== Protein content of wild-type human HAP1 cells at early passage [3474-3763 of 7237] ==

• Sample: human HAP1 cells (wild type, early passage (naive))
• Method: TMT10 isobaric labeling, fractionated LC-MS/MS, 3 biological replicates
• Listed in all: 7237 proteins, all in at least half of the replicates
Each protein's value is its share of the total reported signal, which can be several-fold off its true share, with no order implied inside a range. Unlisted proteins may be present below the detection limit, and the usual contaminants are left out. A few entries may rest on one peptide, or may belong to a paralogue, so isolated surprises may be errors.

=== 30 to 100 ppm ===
gene name,protein
AAR2,Protein AAR2 homolog
ABHD14B,Putative protein-lysine deacylase ABHD14B
ACTMAP,Actin maturation protease
ACTR10,Actin-related protein 10
ADGRE5,Adhesion G protein-coupled receptor E5
AGPAT1,1-acyl-sn-glycerol-3-phosphate acyltransferase alpha
AK4,"Adenylate kinase 4, mitochondrial"
ALG13,UDP-N-acetylglucosamine transferase subunit ALG13
AMFR,E3 ubiquitin-protein ligase AMFR
ANK2,Ankyrin-2
ANKS1A,Ankyrin repeat and SAM domain-containing protein 1A
ANO10,Anoctamin-10
AP3M1,AP-3 complex subunit mu-1
APBB1,Amyloid beta A4 precursor protein-binding family B member 1
ARMC1,Armadillo repeat-containing protein 1
ARMCX3,Armadillo repeat-containing X-linked protein 3
ATAD1,Outer mitochondrial transmembrane helix translocase
ATAD2B,ATPase family AAA domain-containing protein 2B
ATG16L1,Autophagy-related protein 16-1
ATG9A,Autophagy-related protein 9A
ATP6V0D1,V-type proton ATPase subunit d 1
BAX,Apoptosis regulator BAX
BCAM,Basal cell adhesion molecule
BCL10,B-cell lymphoma/leukemia 10
BICD1,Protein bicaudal D homolog 1
BIRC2,Baculoviral IAP repeat-containing protein 2
BLTP3A,Bridge-like lipid transfer protein family member 3A
BOLA3,BolA-like protein 3
BRAP,BRCA1-associated protein
BRCC3,Lys-63-specific deubiquitinase BRCC36
BROX,BRO1 domain-containing protein BROX
C19orf47,Uncharacterized protein C19orf47
C2CD5,C2 domain-containing protein 5
C8orf33,UPF0488 protein C8orf33
CACTIN,Splicing factor Cactin
CARHSP1,Calcium-regulated heat-stable protein 1
CC2D1B,Coiled-coil and C2 domain-containing protein 1B
CCNA2,Cyclin-A2
CDC45,Cell division control protein 45 homolog
CEBPZOS,Protein CEBPZOS
CENPC,Centromere protein C
CENPI,Centromere protein I
CEP290,Centrosomal protein of 290 kDa
CEP85,Centrosomal protein of 85 kDa
CEP97,Centrosomal protein of 97 kDa
CETN3,Centrin-3
CHTF18,Chromosome transmission fidelity protein 18 homolog
CLCN7,H(+)/Cl(-) exchange transporter 7
CLNS1A,Methylosome subunit pICln
CLPTM1L,Lipid scramblase CLPTM1L
CLTA,Clathrin light chain A
COL6A1,Collagen alpha-1(VI) chain
CPVL,Probable serine carboxypeptidase CPVL
CRIP2,Cysteine-rich protein 2
CRYM,Ketimine reductase mu-crystallin
CUTC,Copper homeostasis protein cutC homolog
CWC27,Spliceosome-associated protein CWC27 homolog
CXXC1,CXXC-type zinc finger protein 1
DACH1,Dachshund homolog 1
DCP1A,mRNA-decapping enzyme 1A
DDTL,D-dopachrome decarboxylase-like protein
DNAJC19,Mitochondrial import inner membrane translocase subunit TIM14
DOCK9,Dedicator of cytokinesis protein 9
DUS2,tRNA-dihydrouridine(20) synthase [NAD(P)+]-like
EAPP,E2F-associated phosphoprotein
ECE1,Endothelin-converting enzyme 1
EED,Polycomb protein EED
EIF3K,Eukaryotic translation initiation factor 3 subunit K
ELMO2,Engulfment and cell motility protein 2
ELP4,Elongator complex protein 4
EMC8,ER membrane protein complex subunit 8
EPHA2,Ephrin type-A receptor 2
EXOSC3,Exosome complex component RRP40
EXT2,Exostosin-2
EYA3,Protein phosphatase EYA3
FAH,Fumarylacetoacetase
FAM162A,Protein FAM162A
FAM98A,Protein FAM98A
FASTKD5,"FAST kinase domain-containing protein 5, mitochondrial"
FAU,40S ribosomal protein S30
FBLN1,Fibulin-1
FEM1B,Protein fem-1 homolog B
FER,Tyrosine-protein kinase Fer
FN3KRP,Ketosamine-3-kinase
FTH1,Ferritin heavy chain
FUCA1,Tissue alpha-L-fucosidase
GCFC2,Intron Large complex component GCFC2
GFUS,GDP-L-fucose synthase
GGA2,ADP-ribosylation factor-binding protein GGA2
GIT2,ARF GTPase-activating protein GIT2
GLUL,Glutamine synthetase
GMPPA,Mannose-1-phosphate guanylyltransferase regulatory subunit alpha
GPAT3,Glycerol-3-phosphate acyltransferase 3
GPATCH1,G patch domain-containing protein 1
GPN1,GPN-loop GTPase 1
GSK3A,Glycogen synthase kinase-3 alpha
GSTA4,Glutathione S-transferase A4
H2AZ2,Histone H2A.V
H3-7,Histone H3-7
HAUS8,HAUS augmin-like complex subunit 8
HCG_1984214,"HCG1984214, isoform CRA_a"
HDAC3,Histone deacetylase 3
HECTD3,E3 ubiquitin-protein ligase HECTD3
HJURP,Holliday junction recognition protein
HMCES,Embryonic stem cell-specific 5-hydroxymethylcytosine-binding protein
HPF1,Histone PARylation factor 1
HPS6,BLOC-2 complex member HPS6
HSF1,Heat shock factor protein 1
HTRA2,"Serine protease HTRA2, mitochondrial"
IFT88,Intraflagellar transport protein 88 homolog
INF2,Inverted formin-2
INTS5,Integrator complex subunit 5
IPO13,Importin-13
IRF2BPL,Probable E3 ubiquitin-protein ligase IRF2BPL
ITGA4,Integrin alpha-4
IVNS1ABP,Influenza virus NS1A-binding protein
JPH1,Junctophilin-1
KCTD3,BTB/POZ domain-containing protein KCTD3
KDM5A,Lysine-specific demethylase 5A
KGD4,Alpha-ketoglutarate dehydrogenase component 4
KIAA1524,Protein CIP2A
KIF3C,Kinesin-like protein
KLC4,Kinesin light chain 4
KRAS,GTPase KRas
LAMP1,Lysosome-associated membrane glycoprotein 1
LAMTOR3,Ragulator complex protein LAMTOR3
LIMS1,LIM and senescent cell antigen-like-containing domain protein 1
LIN7A,Protein lin-7 homolog A
LNPK,Endoplasmic reticulum junction formation protein lunapark
LRCH2,Leucine-rich repeat and calponin homology domain-containing protein 2
LRRFIP2,Leucine-rich repeat flightless-interacting protein 2
LRWD1,Leucine-rich repeat and WD repeat-containing protein 1
MAN1B1,"Endoplasmic reticulum mannosyl-oligosaccharide 1,2-alpha-mannosidase"
MAP2K3,Dual specificity mitogen-activated protein kinase kinase 3
MAP3K7,Mitogen-activated protein kinase kinase kinase 7
MBLAC2,Acyl-coenzyme A thioesterase MBLAC2
MCAT,"Malonyl-CoA-acyl carrier protein transacylase, mitochondrial"
MCCC1,"Methylcrotonoyl-CoA carboxylase subunit alpha, mitochondrial"
METTL15,12S rRNA N(4)-cytidine methyltransferase METTL15
MFF,Mitochondrial fission factor
MICOS13,MICOS complex subunit MIC13
MMTAG2,Multiple myeloma tumor-associated protein 2
MNAT1,CDK-activating kinase assembly factor MAT1
MORC2,ATPase MORC2
MORF4L2,Mortality factor 4-like protein 2
MRPL15,Large ribosomal subunit protein uL15m
MRPL30,Large ribosomal subunit protein uL30m
MRPS25,Small ribosomal subunit protein mS25
MTA3,Metastasis-associated protein MTA3
MTF2,Metal-response element-binding transcription factor 2
MTM1,Myotubularin
MYLK,"Myosin light chain kinase, smooth muscle"
NDE1,Nuclear distribution protein nudE homolog 1
NDUFS5,NADH dehydrogenase [ubiquinone] iron-sulfur protein 5
NEK7,Serine/threonine-protein kinase Nek7
NFX1,Transcriptional repressor NF-X1
NIPSNAP3A,Protein NipSnap homolog 3A
NKAP,NF-kappa-B-activating protein
NSMCE4A,Non-structural maintenance of chromosomes element 4 homolog A
NT5C2,Cytosolic purine 5'-nucleotidase
NT5C3A,Cytosolic 5'-nucleotidase 3A
NTPCR,Cancer-related nucleoside-triphosphatase
OCLN,Occludin
PARL,"Presenilin-associated rhomboid-like protein, mitochondrial"
PATJ,InaD-like protein
PAWR,PRKC apoptosis WT1 regulator protein
PCYOX1L,Prenylcysteine oxidase-like
PHC2,Polyhomeotic-like protein 2
PHKG2,"Phosphorylase b kinase gamma catalytic chain, liver/testis isoform"
PHPT1,14 kDa phosphohistidine phosphatase
PIGU,GPI-anchor transamidase component PIGU
PIK3R2,Phosphatidylinositol 3-kinase regulatory subunit beta
PINX1,PIN2/TERF1-interacting telomerase inhibitor 1
PIP4K2A,Phosphatidylinositol 5-phosphate 4-kinase type-2 alpha
PIP4K2B,Phosphatidylinositol 5-phosphate 4-kinase type-2 beta
PLGRKT,Plasminogen receptor (KT)
PM20D2,Xaa-Arg dipeptidase
POLE2,DNA polymerase epsilon subunit 2
POLR2E,"DNA-directed RNA polymerases I, II, and III subunit RPABC1"
PON2,"Paraoxonase 2, isoform CRA_a"
PPFIBP1,Liprin-beta-1
PPM1E,Protein phosphatase 1E
PPOX,Protoporphyrinogen oxidase
PPP1CC,Serine/threonine-protein phosphatase PP1-gamma catalytic subunit
PPP1R13B,Apoptosis-stimulating of p53 protein 1
PPP2R5E,Serine/threonine-protein phosphatase 2A 56 kDa regulatory subunit epsilon isoform
PPP4C,Serine/threonine-protein phosphatase
PPP4R3B,Serine/threonine-protein phosphatase 4 regulatory subunit 3B
PRKAR2B,cAMP-dependent protein kinase type II-beta regulatory subunit
PRPSAP1,Phosphoribosyl pyrophosphate synthase-associated protein 1
PTDSS1,Phosphatidylserine synthase 1
PTPMT1,Phosphatidylglycerophosphatase and protein-tyrosine phosphatase 1
PXK,PX domain-containing protein kinase-like protein
RAB23,Ras-related protein Rab-23
RAB9A,Ras-related protein Rab-9A
RAD23A,UV excision repair protein RAD23 homolog A
RAP1B,Ras-related protein Rap-1b
RAPH1,"Ras association (RalGDS/AF-6) and pleckstrin homology domains 1, isoform CRA_b"
RBM42,RNA-binding protein 42
RCN2,Reticulocalbin-2
RHOG,Rho-related GTP-binding protein RhoG
RIDA,2-iminobutanoate/2-iminopropanoate deaminase
RILPL1,RILP-like protein 1
RIOK1,Serine/threonine-protein kinase RIO1
RPAP2,Putative RNA polymerase II subunit B1 CTD phosphatase RPAP2
RTFDC1,Protein RTF2 homolog
RTL8C,Retrotransposon Gag-like protein 8C
SAMD1,Sterile alpha motif domain-containing protein 1
SAP130,Histone deacetylase complex subunit SAP130
SCAPER,S phase cyclin A-associated protein in the endoplasmic reticulum
SCO2,"Protein SCO2 homolog, mitochondrial"
SEC61B,Protein transport protein Sec61 subunit beta
SEL1L,Protein sel-1 homolog 1
SELO,Selenoprotein O
SF3B6,Splicing factor 3B subunit 6
SH3BGRL,Adapter SH3BGRL
SH3GLB2,Endophilin-B2
SHC1,SHC-transforming protein 1
SLC25A32,Solute carrier family 25 member 32
SLC29A1,Equilibrative nucleoside transporter 1
SLC30A7,Zinc transporter 7
SLC7A1,High affinity cationic amino acid transporter 1
SLU7,Pre-mRNA-splicing factor SLU7
SMAD4,Mothers against decapentaplegic homolog
SMARCAL1,SWI/SNF-related matrix-associated actin-dependent regulator of chromatin subfamily A-like protein 1
SMG5,Nonsense-mediated mRNA decay factor SMG5
SPCS1,Signal peptidase complex subunit 1
SPIN1,Spindlin-1
SRC,Proto-oncogene tyrosine-protein kinase Src
SSR3,Translocon-associated protein subunit gamma
SSU72,RNA polymerase II subunit A C-terminal domain phosphatase SSU72
STK11IP,Serine/threonine-protein kinase 11-interacting protein
STX16,Syntaxin-16
STX7,Syntaxin-7
SUDS3,Sin3 histone deacetylase corepressor complex component SDS3
SYTL4,Synaptotagmin-like protein 4
SZRD1,SUZ RNA-binding domain-containing
TACC1,Transforming acidic coiled-coil-containing protein 1
TACC2,Transforming acidic coiled-coil-containing protein 2
TAF7,Transcription initiation factor TFIID subunit 7
TBL1XR1,F-box-like/WD repeat-containing protein TBL1XR1
TDRKH,Tudor and KH domain-containing protein
TFB1M,"Dimethyladenosine transferase 1, mitochondrial"
TFB2M,"Dimethyladenosine transferase 2, mitochondrial"
TGFBRAP1,Transforming growth factor-beta receptor-associated protein 1
THNSL1,Threonine synthase-like 1
TLK1,Serine/threonine-protein kinase tousled-like 1
TMED7,Transmembrane emp24 domain-containing protein 7
TMEM126A,Transmembrane protein 126A
TMEM245,Transmembrane protein 245
TMOD2,Tropomodulin-2
TOP3A,DNA topoisomerase 3-alpha
TRABD,TraB domain-containing protein
TRAF2,TNF receptor-associated factor 2
TRAPPC1,Trafficking protein particle complex subunit 1
TRAPPC11,Trafficking protein particle complex subunit 11
TRIM2,Tripartite motif-containing protein 2
TRIT1,tRNA dimethylallyltransferase
TSC2,Tuberin
TSEN34,tRNA-splicing endonuclease subunit Sen34
TSPYL1,Testis-specific Y-encoded-like protein 1
TTC12,Tetratricopeptide repeat protein 12
TTI1,TELO2-interacting protein 1 homolog
TTI2,TELO2-interacting protein 2
TUT7,Terminal uridylyltransferase 7
TXNL4A,Thioredoxin-like protein 4A
TXNRD2,"Thioredoxin reductase 2, mitochondrial"
UBE2Z,Ubiquitin-conjugating enzyme E2 Z
UBR1,E3 ubiquitin-protein ligase UBR1
ULK3,Serine/threonine-protein kinase ULK3
UNK,RING finger protein unkempt homolog
URI1,Unconventional prefoldin RPB5 interactor 1
USP34,Ubiquitin carboxyl-terminal hydrolase 34
USP4,Ubiquitin carboxyl-terminal hydrolase 4
WBP2,WW domain-binding protein 2
WDR41,WD repeat-containing protein 41
WDR45B,WD repeat domain phosphoinositide-interacting protein 3
WDR76,WD repeat-containing protein 76
WWC2,Protein WWC2
WWP2,NEDD4-like E3 ubiquitin-protein ligase WWP2
YJU2,Splicing factor YJU2
ZBTB11,Zinc finger and BTB domain-containing protein 11
ZCCHC9,Zinc finger CCHC domain-containing protein 9
ZFC3H1,Zinc finger C3H1 domain-containing protein
ZHX2,Zinc fingers and homeoboxes protein 2
ZNF24,Zinc finger protein 24
ZNF292,Zinc finger protein 292
ZNF592,Zinc finger protein 592
ZNF711,Zinc finger protein 711
ZNF787,Zinc finger protein 787